## Cer 17:1;O2/18:0

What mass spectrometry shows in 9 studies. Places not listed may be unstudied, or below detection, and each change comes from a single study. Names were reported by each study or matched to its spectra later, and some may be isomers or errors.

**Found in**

• blood plasma (Homo sapiens)	2 studies
• blood plasma (Mus musculus)	2 studies
• whole body (Haemonchus contortus)	1 study
• stool (Homo sapiens)	1 study
• ear skin (Mus musculus)	1 study
• skeletal muscle (Mus musculus)	1 study
• heart (Mus musculus)	1 study

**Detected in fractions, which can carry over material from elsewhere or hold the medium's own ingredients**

• skeletal muscle, mitochondria (Homo sapiens)	1 study
• kidney cortex, mitochondria (Rattus norvegicus)	1 study